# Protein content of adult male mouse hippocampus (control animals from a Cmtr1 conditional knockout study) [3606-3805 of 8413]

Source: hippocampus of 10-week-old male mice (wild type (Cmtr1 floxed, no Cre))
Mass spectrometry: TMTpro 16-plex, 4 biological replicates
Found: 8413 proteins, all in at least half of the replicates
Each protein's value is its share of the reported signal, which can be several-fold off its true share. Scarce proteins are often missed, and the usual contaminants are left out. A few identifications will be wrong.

| rank | symbol | accession | name | share (ppm) |
| --- | --- | --- | --- | --- |
| 3606 | Sel1l | Q9Z2G6 | Protein sel-1 homolog 1 | 45 |
| 3607 | Rab22a | P35285 | Ras-related protein Rab-22A | 45 |
| 3608 | Asphd2 | Q80VP9 | Aspartate beta-hydroxylase domain-containing protein 2 | 45 |
| 3609 | Gatad2b | Q8VHR5 | Transcriptional repressor p66-beta | 45 |
| 3610 | Plppr3 | A0A0R3P9D0 | Phospholipid phosphatase-related protein type 3 | 45 |
| 3611 | Swap70 | Q6A028 | Switch-associated protein 70 | 45 |
| 3612 | Shoc2 | O88520 | Leucine-rich repeat protein SHOC-2 | 45 |
| 3613 | Mmaa | Q8C7H1 | Methylmalonic aciduria type A homolog, mitochondrial | 45 |
| 3614 | Armc1 | Q9D7A8 | Armadillo repeat-containing protein 1 | 45 |
| 3615 | Rab3ip | A0A1W2P7K6 | Rab-3A-interacting protein | 45 |
| 3616 | Scaper | F8VQ70 | S phase cyclin A-associated protein in the ER | 45 |
| 3617 | Pacsin3 | Q99JB8 | Protein kinase C and casein kinase II substrate protein 3 | 45 |
| 3618 | Xpot | A0A1W2P7Q6 | Exportin-T | 45 |
| 3619 | Pak5 | Q8C015 | Serine/threonine-protein kinase PAK 5 | 45 |
| 3620 | Tgfbrap1 | Q3UR70 | Transforming growth factor-beta receptor-associated protein 1 | 45 |
| 3621 | Serac1 | Q3U213 | Protein SERAC1 | 45 |
| 3622 | Zfyve9 | A2A8R0 | Zinc finger FYVE domain-containing protein | 45 |
| 3623 | Ankle2 | Q6P1H6 | Ankyrin repeat and LEM domain-containing protein 2 | 45 |
| 3624 | Nxf1 | Q99JX7 | Nuclear RNA export factor 1 | 45 |
| 3625 | Stx5 | Q8K1E0 | Syntaxin-5 | 45 |
| 3626 | Dop1b | Q3UHQ6 | Protein DOP1B | 45 |
| 3627 | Itm2c | Q91VK4 | Integral membrane protein 2C | 45 |
| 3628 | Nme1 | P15532 | Nucleoside diphosphate kinase A | 45 |
| 3629 | Mrpl38 | Q8K2M0 | Large ribosomal subunit protein mL38 | 45 |
| 3630 | Mob2 | A0A1B0GR18 | MOB kinase activator 2 | 45 |
| 3631 | Vps9d1 | Q8C190 | VPS9 domain-containing protein 1 | 45 |
| 3632 | Coq4 | Q8BGB8 | Ubiquinone biosynthesis protein COQ4 homolog, mitochondrial | 45 |
| 3633 | Mrps34 | Q9JIK9 | Small ribosomal subunit protein mS34 | 45 |
| 3634 | Prmt7 | Q922X9 | Protein arginine N-methyltransferase 7 | 45 |
| 3635 | Nsdhl | Q9R1J0 | Sterol-4-alpha-carboxylate 3-dehydrogenase, decarboxylating | 44 |
| 3636 | Pbrm1 | Q8BSQ9 | Protein polybromo-1 | 44 |
| 3637 | Gpld1 | Q8VCU2 | Glycosyl-phosphatidylinositol-specific phospholipase D | 44 |
| 3638 | Camlg | P49070 | Guided entry of tail-anchored proteins factor CAMLG | 44 |
| 3639 | Q8C3W1 | Q8C3W1 | Uncharacterized protein C1orf198 homolog | 44 |
| 3640 | Pacs2 | A0A1Y7VLZ7 | Phosphofurin acidic cluster sorting protein 2 | 44 |
| 3641 | Snx16 | Q8C080 | Sorting nexin-16 | 44 |
| 3642 | Hmgb2 | P30681 | High mobility group protein B2 | 44 |
| 3643 | Sh3pxd2a | O89032 | SH3 and PX domain-containing protein 2A | 44 |
| 3644 | Sgpl1 | Q8R0X7 | Sphingosine-1-phosphate lyase 1 | 44 |
| 3645 | Pmm2 | Q9Z2M7 | Phosphomannomutase 2 | 44 |
| 3646 | Sirt5 | Q8K2C6 | NAD-dependent protein deacylase sirtuin-5, mitochondrial | 44 |
| 3647 | Erlin1 | Q91X78 | Erlin-1 | 44 |
| 3648 | Ctsz | Q9WUU7 | Cathepsin Z | 44 |
| 3649 | Tbl1xr1 | Q8BHJ5 | F-box-like/WD repeat-containing protein TBL1XR1 | 44 |
| 3650 | Cdh12 | Q5RJH3 | Cadherin-12 | 44 |
| 3651 | Mrpl2 | B1B1D8 | 39S ribosomal protein L2, mitochondrial | 44 |
| 3652 | Slc25a17 | O70579 | Peroxisomal membrane protein PMP34 | 44 |
| 3653 | Cntn6 | Q9JMB8 | Contactin-6 | 44 |
| 3654 | Pcif1 | P59114 | mRNA (2'-O-methyladenosine-N(6)-)-methyltransferase | 44 |
| 3655 | Rab33b | O35963 | Ras-related protein Rab-33B | 44 |
| 3656 | Efnb3 | O35393 | Ephrin-B3 | 44 |
| 3657 | Mtif2 | Q91YJ5 | Translation initiation factor IF-2, mitochondrial | 44 |
| 3658 | Dpf2 | D3Z5N6 | Zinc finger protein ubi-d4 | 44 |
| 3659 | Gm7324 | A0A2I3BRL8 | Predicted gene 7324 | 44 |
| 3660 | Mrps5 | Q99N87 | Small ribosomal subunit protein uS5m | 44 |
| 3661 | Gsdme | Q9Z2D3 | Gasdermin-E | 44 |
| 3662 | Rictor | Q6QI06 | Rapamycin-insensitive companion of mTOR | 44 |
| 3663 | Serpina1e | Q00898 | Alpha-1-antitrypsin 1-5 | 44 |
| 3664 | Ctps2 | P70303 | CTP synthase 2 | 44 |
| 3665 | Rcn1 | Q05186 | Reticulocalbin-1 | 44 |
| 3666 | Smarce1 | O54941 | SWI/SNF-related matrix-associated actin-dependent regulator of chromatin subfamily E member 1 | 44 |
| 3667 | Ints3 | A0A0G2JFJ6 | Integrator complex subunit 3 | 44 |
| 3668 | Sqor | Q9R112 | Sulfide:quinone oxidoreductase, mitochondrial | 44 |
| 3669 | Ppp1r14c | Q8R4S0 | Protein phosphatase 1 regulatory subunit 14C | 44 |
| 3670 | Dhx8 | A2A4P0 | ATP-dependent RNA helicase DHX8 | 44 |
| 3671 | Itpr2 | Q9Z329 | Inositol 1,4,5-trisphosphate-gated calcium channel ITPR2 | 44 |
| 3672 | Sart1 | Q9Z315 | U4/U6.U5 tri-snRNP-associated protein 1 | 44 |
| 3673 | Ubxn4 | A0A0R4J078 | UBX domain-containing protein 4 | 44 |
| 3674 | Nova1 | Q9JKN6 | RNA-binding protein Nova-1 | 44 |
| 3675 | Tcf25 | Q8R3L2 | Ribosome quality control complex subunit TCF25 | 44 |
| 3676 | Wasf2 | Q8BH43 | Actin-binding protein WASF2 | 44 |
| 3677 | Atg12 | Q9CQY1 | Ubiquitin-like protein ATG12 | 44 |
| 3678 | Gtf3c1 | Q8K284 | General transcription factor 3C polypeptide 1 | 44 |
| 3679 | Hnrnpa0 | Q9CX86 | Heterogeneous nuclear ribonucleoprotein A0 | 44 |
| 3680 | Bicd1 | Q8BR07 | Protein bicaudal D homolog 1 | 43 |
| 3681 | Ergic2 | Q9CR89 | Endoplasmic reticulum-Golgi intermediate compartment protein 2 | 43 |
| 3682 | Gatb | Q99JT1 | Glutamyl-tRNA(Gln) amidotransferase subunit B, mitochondrial | 43 |
| 3683 | Pls1 | Q3V0K9 | Plastin-1 | 43 |
| 3684 | Mtm1 | Q9Z2C5 | Myotubularin | 43 |
| 3685 | As3mt | Q91WU5 | Arsenite methyltransferase | 43 |
| 3686 | Akr1e2 | Q9DCT1 | 1,5-anhydro-D-fructose reductase | 43 |
| 3687 | Otud7b | B2RUR8 | OTU domain-containing protein 7B | 43 |
| 3688 | Ube2d2 | P62838 | Ubiquitin-conjugating enzyme E2 D2 | 43 |
| 3689 | Ppp4r3a | E9Q481 | Serine/threonine-protein phosphatase 4 regulatory subunit 3A | 43 |
| 3690 | Dgkq | Q6P5E8 | Diacylglycerol kinase theta | 43 |
| 3691 | Ahctf1 | Q8CJF7 | Protein ELYS | 43 |
| 3692 | Rbfox2 | Q8BP71 | RNA binding protein fox-1 homolog 2 | 43 |
| 3693 | Pelp1 | Q9DBD5 | Proline-, glutamic acid- and leucine-rich protein 1 | 43 |
| 3694 | Celsr2 | Q9R0M0 | Cadherin EGF LAG seven-pass G-type receptor 2 | 43 |
| 3695 | Prpf40b | Q80W14 | Pre-mRNA-processing factor 40 homolog B | 43 |
| 3696 | Pld2 | P97813 | Phospholipase D2 | 43 |
| 3697 | Fam81a | Q3UXZ6 | Protein FAM81A | 43 |
| 3698 | Xpnpep3 | B7ZMP1 | Xaa-Pro aminopeptidase 3 | 43 |
| 3699 | Mtcl1 | Q3UHU5 | Microtubule cross-linking factor 1 | 43 |
| 3700 | Ace | P09470 | Angiotensin-converting enzyme | 43 |
| 3701 | Pla2g7 | Q60963 | Platelet-activating factor acetylhydrolase | 43 |
| 3702 | Shc3 | Q61120 | SHC-transforming protein 3 | 43 |
| 3703 | Sin3a | Q60520 | Paired amphipathic helix protein Sin3a | 43 |
| 3704 | Larp6 | Q8BN59 | La-related protein 6 | 43 |
| 3705 | Rsl1d1 | Q8BVY0 | Ribosomal L1 domain-containing protein 1 | 43 |
| 3706 | Myo5b | G5E8G6 | Unconventional myosin-Vb | 43 |
| 3707 | Ctbp2 | P56546 | C-terminal-binding protein 2 | 43 |
| 3708 | Eepd1 | Q3TGW2 | Endonuclease/exonuclease/phosphatase family domain-containing protein 1 | 43 |
| 3709 | Map3k10 | D3YXM8 | Mitogen-activated protein kinase kinase kinase | 43 |
| 3710 | Zdhhc5 | Q8VDZ4 | Palmitoyltransferase ZDHHC5 | 43 |
| 3711 | Prpsap1 | B1AT82 | Phosphoribosyl pyrophosphate synthase-associated protein 1 | 43 |
| 3712 | Lamp2 | P17047 | Lysosome-associated membrane glycoprotein 2 | 43 |
| 3713 | Agps | A2AL50 | Alkylglycerone-phosphate synthase | 43 |
| 3714 | Gys1 | Q9Z1E4 | Glycogen [starch] synthase, muscle | 43 |
| 3715 | Wipf2 | Q6PEV3 | WAS/WASL-interacting protein family member 2 | 43 |
| 3716 | Cnot3 | Q8K0V4 | CCR4-NOT transcription complex subunit 3 | 43 |
| 3717 | Fip1l1 | Q9D824 | Pre-mRNA 3'-end-processing factor FIP1 | 42 |
| 3718 | Tmcc2 | Q80W04 | Transmembrane and coiled-coil domains protein 2 | 42 |
| 3719 | Gfus | P23591 | GDP-L-fucose synthase | 42 |
| 3720 | Tmem11 | E9Q933 | Transmembrane protein 11, mitochondrial | 42 |
| 3721 | Adam10 | O35598 | Disintegrin and metalloproteinase domain-containing protein 10 | 42 |
| 3722 | Rad21 | Q61550 | Double-strand-break repair protein rad21 homolog | 42 |
| 3723 | Trappc3 | O55013 | Trafficking protein particle complex subunit 3 | 42 |
| 3724 | Mmab | Q9D273 | Corrinoid adenosyltransferase MMAB | 42 |
| 3725 | Sbno1 | B2RRI2 | Protein strawberry notch homolog 1 | 42 |
| 3726 | Atg5 | Q99J83 | Autophagy protein 5 | 42 |
| 3727 | Inpp4b | E9PVM1 | Phosphatidylinositol-3,4-bisphosphate 4-phosphatase | 42 |
| 3728 | Tmed9 | Q99KF1 | Transmembrane emp24 domain-containing protein 9 | 42 |
| 3729 | Las1l | A2BE28 | Ribosomal biogenesis protein LAS1L | 42 |
| 3730 | Scaf8 | Q6DID3 | SR-related and CTD-associated factor 8 | 42 |
| 3731 | Akt1s1 | Q9D1F4 | Proline-rich AKT1 substrate 1 | 42 |
| 3732 | Ilkap | Q8R0F6 | Integrin-linked kinase-associated serine/threonine phosphatase 2C | 42 |
| 3733 | Tpd52l2 | Q9CYZ2 | Tumor protein D54 | 42 |
| 3734 | Neto1 | Q8R4I7 | Neuropilin and tolloid-like protein 1 | 42 |
| 3735 | Ptdss1 | Q99LH2 | Phosphatidylserine synthase 1 | 42 |
| 3736 | Serpinh1 | P19324 | Serpin H1 | 42 |
| 3737 | Kgd4 | Q9CQX8 | Alpha-ketoglutarate dehydrogenase component 4 | 42 |
| 3738 | Tpd52 | F8WHQ1 | Tumor protein D52 | 42 |
| 3739 | Itpk1 | Q8BYN3 | Inositol-tetrakisphosphate 1-kinase | 42 |
| 3740 | Plrg1 | Q922V4 | Pleiotropic regulator 1 | 42 |
| 3741 | Shfl | Q8CAK3 | Shiftless antiviral inhibitor of ribosomal frameshifting protein homolog | 42 |
| 3742 | Uap1 | Q91YN5 | UDP-N-acetylhexosamine pyrophosphorylase | 42 |
| 3743 | Kcnab1 | A0A5F8MPK0 | K(+) channel subunit beta-1 | 42 |
| 3744 | Ccdc43 | Q9CR29 | Coiled-coil domain-containing protein 43 | 42 |
| 3745 | Cpne3 | Q8BT60 | Copine-3 | 42 |
| 3746 | Dennd5a | Q6PAL8 | DENN domain-containing protein 5A | 42 |
| 3747 | Tmem87a | Q8BXN9 | Transmembrane protein 87A | 42 |
| 3748 | Irf3 | P70671 | Interferon regulatory factor 3 | 42 |
| 3749 | Npc1 | O35604 | NPC intracellular cholesterol transporter 1 | 42 |
| 3750 | Ash2l | E9PU93 | Set1/Ash2 histone methyltransferase complex subunit ASH2 | 42 |
| 3751 | Entpd2 | O55026 | Ectonucleoside triphosphate diphosphohydrolase 2 | 42 |
| 3752 | Pts | Q9R1Z7 | 6-pyruvoyl tetrahydrobiopterin synthase | 42 |
| 3753 | Slc25a24 | Q8BMD8 | Mitochondrial adenyl nucleotide antiporter SLC25A24 | 42 |
| 3754 | Fam184a | E9PW83 | Family with sequence similarity 184, member A | 42 |
| 3755 | Wwc1 | Q5SXA9 | Protein KIBRA | 42 |
| 3756 | Dcaf6 | Q9DC22 | DDB1- and CUL4-associated factor 6 | 42 |
| 3757 | Nom1 | Q3UFM5 | Nucleolar MIF4G domain-containing protein 1 | 42 |
| 3758 | Cxadr | P97792 | Coxsackievirus and adenovirus receptor homolog | 42 |
| 3759 | Ascc3 | E9PZJ8 | Activating signal cointegrator 1 complex subunit 3 | 42 |
| 3760 | Cpsf4 | B2LVG5 | Cleavage and polyadenylation specificity factor subunit 4 | 42 |
| 3761 | Isoc2a | P85094 | Isochorismatase domain-containing protein 2A | 42 |
| 3762 | Igbp1 | Q61249 | Immunoglobulin-binding protein 1 | 42 |
| 3763 | Fat2 | Q5F226 | Protocadherin Fat 2 | 42 |
| 3764 | Lzic | Q8K3C3 | Protein LZIC | 42 |
| 3765 | Grm4 | A0A338P7K6 | Metabotropic glutamate receptor 4 | 42 |
| 3766 | Cp | G3X8Q5 | Ceruloplasmin | 42 |
| 3767 | Kctd1 | E9Q6T9 | BTB/POZ domain-containing protein KCTD1 | 41 |
| 3768 | Nup107 | Q8BH74 | Nuclear pore complex protein Nup107 | 41 |
| 3769 | Syne2 | Q6ZWQ0 | Nesprin-2 | 41 |
| 3770 | Pisd | Q8BSF4 | Phosphatidylserine decarboxylase proenzyme, mitochondrial | 41 |
| 3771 | Krit1 | Q6S5J6 | Krev interaction trapped protein 1 | 41 |
| 3772 | Atp8a2 | P98200 | Phospholipid-transporting ATPase IB | 41 |
| 3773 | Uqcr10 | Q8R1I1 | Cytochrome b-c1 complex subunit 9 | 41 |
| 3774 | Mrps30 | Q9D0G0 | Large ribosomal subunit protein mL65 | 41 |
| 3775 | Armcx3 | Q8BHS6 | Armadillo repeat-containing X-linked protein 3 | 41 |
| 3776 | Atp5pf | P97450 | ATP synthase peripheral stalk subunit F6, mitochondrial | 41 |
| 3777 | Rsu1 | Q01730 | Ras suppressor protein 1 | 41 |
| 3778 | Psmf1 | Q8BHL8 | Proteasome inhibitor PI31 subunit | 41 |
| 3779 | Hnrnph2 | P70333 | Heterogeneous nuclear ribonucleoprotein H2 | 41 |
| 3780 | Ufsp2 | Q99K23 | Ufm1-specific protease 2 | 41 |
| 3781 | Dennd1a | Q8K382 | DENN domain-containing protein 1A | 41 |
| 3782 | Vrk1 | Q80X41 | Serine/threonine-protein kinase VRK1 | 41 |
| 3783 | Lpgat1 | E9QL80 | Acyl-CoA:lysophosphatidylglycerol acyltransferase 1 | 41 |
| 3784 | Cnot2 | Q8C5L3 | CCR4-NOT transcription complex subunit 2 | 41 |
| 3785 | Vav3 | Q9R0C8 | Guanine nucleotide exchange factor VAV3 | 41 |
| 3786 | Stambp | Q9CQ26 | STAM-binding protein | 41 |
| 3787 | Kif1c | E9Q9B0 | Kinesin-like protein KIF1C | 41 |
| 3788 | Otud4 | B2RRE7 | OTU domain-containing protein 4 | 41 |
| 3789 | Entpd1 | P55772 | Ectonucleoside triphosphate diphosphohydrolase 1 | 41 |
| 3790 | Nckap1l | Q8K1X4 | Nck-associated protein 1-like | 41 |
| 3791 | Smdt1 | Q9DB10 | Essential MCU regulator, mitochondrial | 41 |
| 3792 | Washc3 | S4R287 | Coiled-coil domain-containing protein 53 | 41 |
| 3793 | Cnpy2 | Q9QXT0 | Protein canopy homolog 2 | 41 |
| 3794 | Fau | A0A494BBA8 | 40S ribosomal protein S30 | 41 |
| 3795 | Naprt | Q8CC86 | Nicotinate phosphoribosyltransferase | 41 |
| 3796 | Ikbkb | Q5D0E0 | I-kappa-B kinase | 41 |
| 3797 | Pcdh10 | E9PXQ7 | Protocadherin 10 | 41 |
| 3798 | Igf1r | E9QNX9 | Tyrosine-protein kinase receptor | 41 |
| 3799 | Eif2b5 | Q8CHW4 | Translation initiation factor eIF2B subunit epsilon | 41 |
| 3800 | Slc4a1ap | E9PX68 | Solute carrier family 4 (anion exchanger), member 1, adaptor protein | 41 |
| 3801 | Hmgn5 | Q9JL35 | High mobility group nucleosome-binding domain-containing protein 5 | 41 |
| 3802 | Sec61a2 | Q9JLR1 | Protein transport protein Sec61 subunit alpha isoform 2 | 41 |
| 3803 | Faim | A0A087WRH2 | Fas apoptotic inhibitory molecule 1 | 41 |
| 3804 | Ankmy2 | Q3TPE9 | Ankyrin repeat and MYND domain-containing protein 2 | 41 |
| 3805 | Irf2bpl | Q8K3X4 | Probable E3 ubiquitin-protein ligase IRF2BPL | 41 |